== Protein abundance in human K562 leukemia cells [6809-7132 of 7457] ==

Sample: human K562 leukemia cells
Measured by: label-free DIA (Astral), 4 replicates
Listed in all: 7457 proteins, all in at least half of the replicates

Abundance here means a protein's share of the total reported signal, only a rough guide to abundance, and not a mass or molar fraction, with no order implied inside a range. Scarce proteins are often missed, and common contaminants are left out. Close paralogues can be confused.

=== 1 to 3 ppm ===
AASDH [Q4L235]
ADAT1 [Q9BUB4]
ADGRE2 [Q9UHX3]
AEBP2 [Q6ZN18]
AGTPBP1 [Q9UPW5]
ALS2 [Q96Q42]
AP5S1 [Q9NUS5]
APBA3 [O96018]
APLF [Q8IW19]
ARFIP2 [P53365]
ARL5A [Q9Y689]
ASAP3 [Q8TDY4]
ASNSD1 [Q9NWL6]
ASTE1 [Q2TB18]
BBS4 [Q96RK4]
BCL7B [Q9BQE9]
BICRA [Q9NZM4]
BTBD1 [Q9H0C5]
C2CD2 [Q9Y426]
CADM4 [Q8NFZ8]
CAMKK1 [Q8N5S9]
CBLB [Q13191]
CENPN [Q96H22]
CEP120 [Q8N960]
CEP164 [Q9UPV0]
CEP57 [Q86XR8]
CEP63 [Q96MT8]
CEP95 [Q96GE4]
CERS5 [Q8N5B7]
CFH [P08603]
CHPF [Q8IZ52]
CHST10 [O43529]
CLCN6 [P51797]
CNEP1R1 [Q8N9A8]
COCH [O43405]
COQ2 [Q96H96]
CPAP [Q9HC77]
CREM [Q03060]
CRTC1 [Q6UUV9]
CRYAB [P02511]
CXXC5 [Q7LFL8]
CYB561 [P49447]
CYLD [Q9NQC7]
CYTH2 [Q99418]
DAAM1 [Q9Y4D1]
DCAF12 [Q5T6F0]
DCUN1D4 [Q92564]
DDR1 [Q08345]
DDX12P/DDX11/DDX11L8 [Q92771]
DERL3/DERL2 [Q96Q80]
DEUP1 [Q05D60]
ELK1 [P19419]
ELOVL7 [A1L3X0]
EPN3 [Q9H201]
ETV3 [P41162]
EXOG [Q9Y2C4]
FAM200C [Q8IZ13]
FAM89A [Q96GI7]
FBXW5 [Q969U6]
FOSB [P53539]
FOXJ2 [Q9P0K8]
FRMD8 [Q9BZ67]
GABPB2 [Q8TAK5]
GAS2L1 [Q99501]
GGT1/GGT2P/GGT3P [P19440]
GID4 [Q8IVV7]
GLCCI1 [Q86VQ1]
GNG5 [P63218]
GPATCH2L [Q9NWQ4]
GPBP1 [Q86WP2]
HDAC8 [Q9BY41]
HIVEP1 [P15822]
HMGXB3 [Q12766]
HOMER3 [Q9NSC5]
HPS1 [Q92902]
HVCN1 [Q96D96]
ID1 [P41134]
IFT57 [Q9NWB7]
IFT88 [Q13099]
ING2 [Q9H160]
INTS15 [Q96N11]
ITPR2 [Q14571]
JAK2 [O60674]
JARID2 [Q92833]
KCNK1 [O00180]
KDM4B [O94953]
KDM6B [O15054]
KIAA0513 [O60268]
KLHDC7B [Q96G42]
LPIN2 [Q92539]
LRP10 [Q7Z4F1]
LYSMD1 [Q96S90]
MAFF [Q9ULX9]
MAPK7 [Q13164]
MAPKBP1 [O60336]
METTL9 [Q9H1A3]
MLLT6 [P55198]
MLXIP [Q9HAP2]
MRC2 [Q9UBG0]
MSL2 [Q9HCI7]
MYO1F [O00160]
N4BP3 [O15049]
NABP1 [Q96AH0]
NCOA2 [Q15596]
NDFIP2 [Q9NV92]
NDUFB1 [O75438]
NEIL2 [Q969S2]
NOL4L [Q96MY1]
NSD1 [Q96L73]
OTUD3 [Q5T2D3]
PACSIN1 [Q9BY11]
PALM3 [A6NDB9]
PCSK9 [Q8NBP7]
PDP2 [Q9P2J9]
PHETA1 [Q8N4B1]
PIP5K1C [O60331]
PLEKHA3 [Q9HB20]
PNMA1 [Q8ND90]
POLK [Q9UBT6]
POLL [Q9UGP5]
PPP1R37 [O75864]
PPTC7 [Q8NI37]
PRDM15 [P57071]
PRKAB2 [O43741]
PRKRIP1 [Q9H875]
PRPF40B [Q6NWY9]
PTEN [P60484]
PYGO2 [Q9BRQ0]
RAD51D [O75771]
RAD54L [Q92698]
RANGRF [Q9HD47]
RBBP8 [Q99708]
RCOR2 [Q8IZ40]
RESF1 [Q9HCM1]
RFX7 [Q2KHR2]
RIC8B [Q9NVN3]
RNF216 [Q9NWF9]
RSAD1 [Q9HA92]
RTEL1 [Q9NZ71]
SAP18 [O00422]
SCAI [Q8N9R8]
SEC14L1 [Q92503]
SELENON [Q9NZV5]
SENP6 [Q9GZR1]
SFXN5 [Q8TD22]
SH3BP5 [O60239]
SHFL [Q9NUL5]
SIX4 [Q9UIU6]
SKI [P12755]
SLC19A2 [O60779]
SLC25A16 [P16260]
SLC30A10 [Q6XR72]
SLC35B3 [Q9H1N7]
SLC35E1 [Q96K37]
SLC38A7 [Q9NVC3]
SLC38A9 [Q8NBW4]
SLC39A1 [Q9NY26]
SLC39A6 [Q13433]
SMCR8 [Q8TEV9]
SNAPC4 [Q5SXM2]
SNX16 [P57768]
SNX19 [Q92543]
SOS2 [Q07890]
SP6 [Q3SY56]
SPIN2A/SPIN2B [Q99865]
SPIN4 [Q56A73]
SRSF8 [Q9BRL6]
SSBP2/SSBP3 [P81877]
STYX [Q8WUJ0]
SUFU [Q9UMX1]
TADA2B [Q86TJ2]
TAF1B [Q53T94]
TBC1D14 [Q9P2M4]
TBC1D7 [Q9P0N9]
TEPSIN [Q96N21]
TFE3 [P19532]
TIMM9 [Q9Y5J7]
TNK1 [Q13470]
TPCN1 [Q9ULQ1]
TRAF4 [Q9BUZ4]
TRAPPC14 [Q8WVR3]
TRIM37 [O94972]
TTC13 [Q8NBP0]
TXNDC15 [Q96J42]
TXNDC2 [Q86VQ3]
UBXN8 [O00124]
UQCC3 [Q6UW78]
USP37 [Q86T82]
VPS54 [Q9P1Q0]
WAS [P42768]
ZBTB40 [Q9NUA8]
ZBTB43 [O43298]
ZBTB48 [P10074]
ZDHHC17 [Q8IUH5]
ZDHHC18 [Q9NUE0]
ZER1 [Q7Z7L7]
ZFAND3 [Q9H8U3]
ZFYVE9 [O95405]
ZNF184 [Q99676]
ZNF292 [O60281]
ZNF646 [O15015]
ZNF697 [Q5TEC3]
ZNF888 [P0CJ79]

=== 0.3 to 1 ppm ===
ABHD4 [Q8TB40]
ASB3 [Q9Y575]
ATXN7L3 [Q14CW9]
C16orf87 [Q6PH81]
C1orf159 [Q96HA4]
CASP8AP2 [Q9UKL3]
CCDC186 [Q7Z3E2]
CD99L2 [Q8TCZ2]
CDC25B [P30305]
CHIC2 [Q9UKJ5]
CLYBL [Q8N0X4]
COL15A1 [P39059]
DDX53 [Q86TM3]
DENND1A [Q8TEH3]
DENND5A [Q6IQ26]
DNAJC14 [Q6Y2X3]
DPH7 [Q9BTV6]
DRAM2 [Q6UX65]
E2F6 [O75461]
EDARADD [Q8WWZ3]
FAN1 [Q9Y2M0]
FANCL [Q9NW38]
FASTK [Q14296]
FBRSL1 [Q9HCM7]
FBXO44 [Q9H4M3]
FGF13 [Q92913]
FUT1 [P19526]
GGACT [Q9BVM4]
GLT8D1 [Q68CQ7]
GMCL1 [Q96IK5]
GNPTAB [Q3T906]
GNPTG [Q9UJJ9]
HAUS6 [Q7Z4H7]
HDAC5 [Q9UQL6]
HIGD2A [Q9BW72]
HSPA6 [P17066]
IL18R1 [Q13478]
INHBE [P58166]
INO80B [Q9C086]
ITFG1 [Q8TB96]
ITGB3 [P05106]
ITM2A [O43736]
JADE1 [Q6IE81]
JAG2 [Q9Y219]
KAZN [Q674X7]
KLF1 [Q13351]
KLHDC10 [Q6PID8]
KLHL12 [Q53G59]
LIMK1 [P53667]
LMBR1 [Q8WVP7]
LPGAT1 [Q92604]
LRRC8B [Q6P9F7]
LTBR [P36941]
MAP4K3 [Q8IVH8]
MAST3 [O60307]
MBD6 [Q96DN6]
MPHOSPH9 [Q99550]
MPV17L2 [Q567V2]
NACC2 [Q96BF6]
NAIF1 [Q69YI7]
NEK2 [P51955]
NET1 [Q7Z628]
NTAN1 [Q96AB6]
OSBPL5 [Q9H0X9]
OSMR [Q99650]
PABIR1 [Q96E09]
PHLDB3 [Q6NSJ2]
PHLPP1 [O60346]
PIM2 [Q9P1W9]
PLEKHA4 [Q9H4M7]
PLEKHB2 [Q96CS7]
POLR2J3/POLR2J/POLR2J2 [Q9H1A7]
POMT1 [Q9Y6A1]
PPM1D [O15297]
PPP2R3C [Q969Q6]
PSEN2 [P49810]
PTP4A3 [O75365]
RC3H2 [Q9HBD1]
RETREG2 [Q8NC44]
RFXAP [O00287]
RGL2 [O15211]
RIC1 [Q4ADV7]
RLIM [Q9NVW2]
RNF187 [Q5TA31]
S100PBP [Q96BU1]
SENP2 [Q9HC62]
SERF1A [O75920]
SGK3 [Q96BR1]
SIAH2 [O43255]
SKAP2 [O75563]
SKIL [P12757]
SLC25A37 [Q9NYZ2]
SLC2A13 [Q96QE2]
SLC41A3 [Q96GZ6]
SLC9A8 [Q9Y2E8]
SMARCD3 [Q6STE5]
SNAP47 [Q5SQN1]
STN1 [Q9H668]
TAFAZZIN [Q16635]
TBKBP1 [A7MCY6]
TCEAL4 [Q96EI5]
TEAD3 [Q99594]
TEDC1 [Q86SX3]
TFEB [P19484]
TMC6 [Q7Z403]
TMEM175 [Q9BSA9]
TMEM256 [Q8N2U0]
TMEM59 [Q9BXS4]
TPPP3 [Q9BW30]
TTC31 [Q49AM3]
TXNDC11 [Q6PKC3]
VPS13B [Q7Z7G8]
VPS37C [A5D8V6]
WDR25 [Q64LD2]
ZBTB24 [O43167]
ZC2HC1A [Q96GY0]
ZFX [P17010]
ZNF276 [Q8N554]
ZNF280B [Q86YH2]
ZNF587 [Q96SQ5]
ZNF689 [Q96CS4]